**UNC5B (Netrin receptor UNC5B) in Homo sapiens**

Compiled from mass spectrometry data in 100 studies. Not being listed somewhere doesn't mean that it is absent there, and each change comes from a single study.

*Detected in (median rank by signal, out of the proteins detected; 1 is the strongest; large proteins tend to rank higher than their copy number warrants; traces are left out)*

- bone marrow mesenchymal stromal cells: rank 1400 of 5800 (1 study)
- cerebrospinal fluid: rank 770 of 1400 (4 studies, 400 to 1000)
- COR-L24 cells: rank 1900 of 8500 (1 study)
- decidua: rank 920 of 1900 (1 study)
- BT12 cells: rank 1000 of 2400 (1 study)
- NCI-H660 cells: rank 3400 of 9500 (1 study)
- 2-cell embryo: rank 2700 of 6100 (1 study)
- NB1 cells: rank 3200 of 8300 (2 studies, 1100 to 5300)
- HFFF-TERT fibroblasts (Homo sapiens with human cytomegalovirus): rank 3200 of 7300 (1 study)
- lentoid bodies: rank 3600 of 8700 (1 study)
- HaCaT cells (Homo sapiens with Human alphaherpesvirus 1): rank 3200 of 6600 (1 study)
- SH-SY5Y cells: rank 3400 of 7300 (6 studies, 430 to 5200)
- SK-N-BE(2) cells: rank 3200 of 6000 (1 study)
- D283 Med cells: rank 4000 of 9600 (1 study)
- MCF10A cells: rank 3500 of 6300 (1 study)
- K562 cells: rank 3900 of 7600 (4 studies, 2100 to 5100)
- fibroblasts: rank 3900 of 7300 (1 study)
- Hs 578T cells: rank 3600 of 5800 (1 study)
- fibroblasts (Homo sapiens with Murine respirovirus): rank 4000 of 7300 (1 study)
- foreskin fibroblasts: rank 4000 of 7200 (1 study)
- white matter: rank 4000 of 6900 (1 study)
- Ewing sarcoma cells: rank 4200 of 7300 (1 study)
- placenta barrier model: rank 4200 of 7000 (1 study)
- trophectoderm-like cells: rank 4800 of 8600 (1 study)
- dermal fibroblasts: rank 4000 of 5900 (1 study)
- HEK293T cells: rank 4900 of 8900 (2 studies, 4500 to 5300)
- U-87 MG cells: rank 4500 of 7400 (1 study)
- iPSC-derived endothelial cells: rank 4500 of 6700 (1 study)
- pericytes: rank 4500 of 6500 (1 study)
- kidney tubular epithelial cells: rank 5300 of 9200 (1 study)
- Flp-In 293 cells: rank 4900 of 7700 (1 study)
- HaCaT cells: rank 5200 of 8400 (3 studies, 3700 to 6600)
- induced pluripotent stem cells: rank 5100 of 7500 (2 studies, 4800 to 5400)
- HCT116 cells: rank 6400 of 11000 (1 study)
- SEM cells: rank 5600 of 8100 (1 study)
- HEK293 cells: rank 5900 of 8900 (3 studies, 4800 to 7500)
- Flp-In T-REx 293 cells: rank 5800 of 8300 (1 study)
- Huh7 cells: rank 6800 of 11000 (1 study)

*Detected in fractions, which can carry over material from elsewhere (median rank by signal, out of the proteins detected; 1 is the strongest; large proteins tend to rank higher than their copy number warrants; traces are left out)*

- HaCaT cells, cell surface: rank 79 of 1100 (1 study)
- HFFF-TERT fibroblasts, cell surface: rank 120 of 1900 (2 studies, 98 to 130)
- HEK293T cells, lysosomes: rank 340 of 2600 (1 study)
- T128 cells, cell surface: rank 490 of 2800 (1 study)
- SH-SY5Y cells, cell surface: rank 460 of 2300 (1 study)
- IMR-5 cells, plasma membrane: rank 680 of 4500 (1 study)
- HEK293T cells, extracellular vesicles: rank 520 of 2500 (1 study)
- NGP cells, plasma membrane: rank 800 of 5500 (1 study)
- SEM cells, cell surface: rank 620 of 2400 (1 study)
- SK-N-BE(2)-C cells, plasma membrane: rank 1300 of 4900 (1 study)
- NBL-S cells, plasma membrane: rank 1400 of 4800 (1 study)

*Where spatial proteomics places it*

- plasma membrane: Flp-In 293 cells, HEK293 cells

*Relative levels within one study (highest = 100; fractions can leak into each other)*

- autonomic ganglia cancer cell lines 100, central nervous system cancer cell lines 52, upper aerodigestive tract cancer cell lines 50, soft tissue cancer cell lines 44, down to prostate cancer cell lines 5
- SUM185PE cells 100, HCC2157 cells 52, MDA-MB-453 cells 33, MDA-MB-468 cells 27, down to MDA-MB-231 cells 20
- SEM cells cell surface 100, SUP-B15 cells cell surface 58
- COR-L24 cells 100

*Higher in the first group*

- osteogenic induction for 14 days vs growth medium (day 0), mock control cells [human ASC/TERT1 adipose-derived mesenchymal stem cells carrying an empty vector]: 5.2x (n=3)
- metabolite adjuvants vs without adjuvants [human BE(2)-C neuroblastoma cells]: 1.5x (n=3)
- doxycycline-induced AFG3L2 E408Q vs uninduced (DMSO) [human HEK cells with inducible His-tagged AFG3L2]: 2.1x (n=5)
- doxycycline-induced SPG7 E409Q vs uninduced (DMSO) [human HEK cells with inducible His-tagged SPG7]: 4x (n=5)
- LYSET knockout vs wild type [lysosomes purified from human HEK293T cells]: 3.6x (n=3)
- MG132 (from 2 h after infection) vs no MG132, in vaccinia virus infection at 12 h [human HFFF-TERT fibroblasts]: 1.6x (n=3)
- RSL3 vs vehicle (DMSO) [human HT-1080 fibrosarcoma cells]: 1.5x (n=3)
- PHD2 and GSTP1 double knockout vs control [human HT29 colorectal cancer cells]: 3.7x (n=3)
- 10 mM FAC with copper vs untreated [human Huh7 hepatoma cells]: 1.6x (n=4)
- serum starvation (0.01% FBS, 1 day) vs complete medium [proliferative early-passage human IMR90 lung fibroblasts]: 5.1x (n=3)
- day 2 vs day 0 of neuronal differentiation [H9 human embryonic stem cells differentiating into induced neurons by NGN2 induction]: 1.5x (n=2)
- iPSC-derived endothelial cells (day 21) vs undifferentiated iPSCs [human iPSC-derived endothelial cells vs human induced pluripotent stem cells]: 3.6x (n=3)
- day 7 of neuronal differentiation vs undifferentiated iPSCs [human KOLF2.1J iPSCs differentiated into neurons in culture]: 1.6x (n=5)
- day 10 of neuronal differentiation vs undifferentiated iPSCs [human KOLF2.1J iPSCs differentiated into neurons in culture]: 1.9x (n=5)
- day 14 of neuronal differentiation vs undifferentiated iPSCs [human KOLF2.1J iPSCs differentiated into neurons in culture]: 4.3x (n=5)
- day 21 of neuronal differentiation vs undifferentiated iPSCs [human KOLF2.1J iPSCs differentiated into neurons in culture]: 1.7x (n=5)
- day 28 of neuronal differentiation vs undifferentiated iPSCs [human KOLF2.1J iPSCs differentiated into neurons in culture]: 4.7x (n=5)
- PUM2 siRNA vs non-targeting siRNA [human KGN granulosa tumor cells]: 1.7x (n=3)
- cisplatin-resistant vs cisplatin-sensitive [human MDA-MB-231 triple-negative breast cancer cells]: 1.8x (n=3)
- TR-57 (150 nM, 48 h) vs DMSO vehicle [human MDA-MB-231 triple-negative breast cancer cells]: 2.9x (n=11)
- IFN-γ (48 h) vs no IFN-γ, both with negative control siRNA [human NCI-H1944 lung adenocarcinoma cells]: 3.4x (n=3)
- IFN-γ (48 h) vs no IFN-γ, both with PTP4A1 siRNA [human NCI-H1944 lung adenocarcinoma cells]: 4.7x (n=3)
- 500 nM brequinar (7 days) vs DMSO [human PaTu-8902 pancreatic cancer cells]: 3.4x (n=3)
- 5 uM brequinar (7 days) vs DMSO [human PaTu-8902 pancreatic cancer cells]: 1.4x (n=3)
- 10 µM TBBPA vs DMSO (4 days) [in vitro differentiated human SGBS adipocytes]: 3x (n=4)
- 10 µM TCBPA vs DMSO (4 days) [in vitro differentiated human SGBS adipocytes]: 2.6x (n=4)
- 10 µM TBBPA vs DMSO (8 days) [in vitro differentiated human SGBS adipocytes]: 3.7x (n=4)
- 10 µM TCBPA vs DMSO (8 days) [in vitro differentiated human SGBS adipocytes]: 4.3x (n=4)
- retinoic acid in 10% FBS for 6 days vs undifferentiated [human SH-SY5Y neuroblastoma cells]: 2.2x (n=3)
- acidic pH 6.4 vs pH 7.4, both in hypoxia [human SW1222 colorectal cancer cells]: 4.1x (n=3)
- reconditioning with whole blood vs decellularized [tissue-engineered human veins]: 1.9x (n=15)

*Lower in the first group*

- 22Rv1 prostate cancer cells vs benign RWPE-1 cells, both in MEM [human 22Rv1 prostate cancer cells vs human RWPE-1 benign prostate epithelial cells]: quantified only in RWPE-1 MEM (n=3)
- ITM2B knockdown vs control [migrasomes purified from human 786-O renal carcinoma cells]: 2.3x (n=3)
- subarachnoid hemorrhage vs control [cerebrospinal fluid from human patients]: 1.5x (n=4)
- rosiglitazone vs solvent control [adipocytes differentiated in culture from stromal vascular fraction cells of human subcutaneous adipose tissue]: 9.5x (n=7)
- embryoid bodies vs iPSCs [embryoid bodies differentiated from human hi12 iPSCs vs human hi12 induced pluripotent stem cells]: 1.8x (n=3)
- embryoid body differentiation vs undifferentiated stem cells [embryoid bodies differentiated from human H9 embryonic stem cells vs human H9 embryonic stem cells]: 1.3x (n=3)
- embryoid body differentiation vs undifferentiated stem cells [embryoid bodies differentiated from human HS980 embryonic stem cells vs human HS980 embryonic stem cells]: 1.4x (n=3)
- CB039 (24 h) vs DMSO [human HCT-116 colon cancer cells]: quantified only in DMSO (n=4)
- CB093 (24 h) vs DMSO [human HCT-116 colon cancer cells]: quantified only in DMSO (n=4)
- chronic heat stress 39 °C for 4 days vs 37 °C, wild type [human HEK293T cells]: 2.3x (n=3)
- TSPAN2 overexpression vs CD63 overexpression [extracellular vesicles from human HEK-293T cells]: 2.5x (n=3)
- vaccinia virus 12 h vs 18 h mock [human HFFF-TERT fibroblasts]: 1.3x (n=3)
- vaccinia virus 18 h vs 18 h mock [human HFFF-TERT fibroblasts]: 1.3x (n=3)
- vaccinia virus infection (18 h) vs mock [human HFFF-TERT fibroblasts, cell-surface glycoprotein enrichment]: 1.7x (n=2)
- CD44 siRNA knockdown vs control [human Hs578T breast cancer cells]: 1.8x (n=3)
- 1 mM FAC vs untreated [human Huh7 hepatoma cells]: 1.8x (n=4)
- 1 mM FAC with copper vs untreated [human Huh7 hepatoma cells]: 1.6x (n=4)
- replicative senescent vs proliferative [NP-40-insoluble fraction of human IMR90 lung fibroblasts]: quantified only in Proliferative (n=4)
- induced hepatocytes vs iPSCs, both control [induced hepatocytes differentiated from human iPSCs in culture vs human induced pluripotent stem cells]: quantified only in iPSC control (n=5)
- day 1 vs day 0 of neuronal differentiation [H9 human embryonic stem cells differentiating into induced neurons by NGN2 induction]: 1.5x (n=2)
- day 4 vs day 0 of neuronal differentiation [H9 human embryonic stem cells differentiating into induced neurons by NGN2 induction]: 1.8x (n=2)
- day 6 vs day 0 of neuronal differentiation [H9 human embryonic stem cells differentiating into induced neurons by NGN2 induction]: 2.4x (n=2)
- day 8 vs day 0 of neuronal differentiation [H9 human embryonic stem cells differentiating into induced neurons by NGN2 induction]: 2.7x (n=2); this study has 2 more such comparisons
- HSV-1 (MOI 0.1, 5 days) vs mock infection [human iPSC-derived (KOLF2.1J) neurons differentiated for 21 days]: 2x (n=3)
- HSV-1 (MOI 1, 5 days) vs mock infection [human iPSC-derived (KOLF2.1J) neurons differentiated for 21 days]: 2.5x (n=3)
- CDS2 knockout vs control sgRNA [human K562 leukemia cells]: 3x (n=4)
- PC3 prostate cancer cells vs benign RWPE-1 cells, both in MEM [human PC3 prostate cancer cells vs human RWPE-1 benign prostate epithelial cells]: quantified only in RWPE-1 MEM (n=3)
- 12 h after enzymatic dissociation vs undissociated monolayer [human induced pluripotent stem cell-derived retinal pigment epithelium monolayers]: 1.6x (n=3)
- 48 h after enzymatic dissociation vs undissociated monolayer [human induced pluripotent stem cell-derived retinal pigment epithelium monolayers]: 2.1x (n=3)
- rosiglitazone vs DMSO (8 days) [in vitro differentiated human SGBS adipocytes]: 1.5x (n=3)
- heterozygous USP7 knockout vs wild type, undifferentiated [human SH-SY5Y neuroblastoma cells]: 2.5x (n=3)
- differentiated vs undifferentiated, wild type [human SH-SY5Y neuroblastoma cells]: quantified only in Undiff WT (n=3)

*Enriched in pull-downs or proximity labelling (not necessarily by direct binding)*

- CAR-BirA BioID vs control construct [streptavidin pull-downs from human 16HBE bronchial epithelial cells]: 6.1x (n=4)
- Kir2.1 wild-type BioID vs transmembrane control BioID [BirA*-FLAG bait BioID streptavidin pull-downs from human Flp-In T-REx 293 cells]: 18x (n=3)
- Kir2.1 Δ314-315 mutant BioID vs transmembrane control BioID [BirA*-FLAG bait BioID streptavidin pull-downs from human Flp-In T-REx 293 cells]: 4.9x (n=3)
- EPHB6-BirA*-FLAG pull-down vs YFP-BirA*-FLAG control [streptavidin pull-downs from human Flp-In T-REx HEK293 cells expressing BirA* fusion proteins, treated with tetracycline and biotin]: quantified only in EPHB6 bait (n=3)
- LYN-miniTurbo pull-down vs GFP-miniTurbo, both DMSO [streptavidin pull-downs of miniTurbo proximity labelling in human Flp-In T-REx 293 cells]: 6.1x (n=3)
- TurboID-TMEM192 vs cytosolic TurboID-NES, both after starvation and replenishment [streptavidin pull-downs of biotinylated proteins from human Flp-In T-REx 293 cells expressing TurboID fusions]: quantified only in TMEM192 replenished (n=3)
- miniTurbo-CSNK1G3 (30 min biotin) vs miniTurbo-V5 alone (60 min biotin) [streptavidin pull-downs from human HEK293T cells]: quantified only in CK1γ3 bait (n=3)
- late endosome/lysosome APEX2 (LAMTOR1) vs cytosolic APEX2 (NES) [streptavidin pull-downs of APEX2-biotinylated proteins from human HEK293T cells]: 3.4x (n=3)
- EPHA2-BirA*-FLAG BioID vs YFP-BirA*-FLAG control [streptavidin pull-downs from human HEK293 T-REx cells expressing BirA*-FLAG fusions, induced with tetracycline and treated with biotin]: quantified only in EPHA2 BioID (n=3)
- PRICKLE3 miniTurboID vs miniTurboID alone [streptavidin pull-downs of biotinylated proteins from human HEK293 T-REx cells expressing miniTurboID-V5]: 4.6x (n=5)

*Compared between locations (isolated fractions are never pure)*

- fibroblast-like synoviocytes vs mesenchymal stromal cells [Homo sapiens]: 26x lower (n=5)

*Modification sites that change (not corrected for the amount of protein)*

- S471 phosphorylation (Q8IZJ1): 10% serum (10 min) vs untreated [human HaCaT cells]: 21x lower (n=4)
- S528 phosphorylation (Q8IZJ1): 10% serum (10 min) vs untreated [human HaCaT cells]: 1.6x higher (n=4)
- S528 and/or S531 phosphorylation (Q8IZJ1): 1Ins analog (10 nM, 15 min) vs unstimulated [human SH-SY5Y neuroblastoma cells, serum-starved for 4 h]: 1.7x higher (n=6)
- S531 phosphorylation (Q8IZJ1): 10% serum (10 min) vs untreated [human cardiac myocytes (HCM) in culture]: 2.7x lower (n=4)
- S531 phosphorylation (Q8IZJ1): Salmonella infection (30 min) vs uninfected [human HCT116 cells]: 2.2x lower (n=3)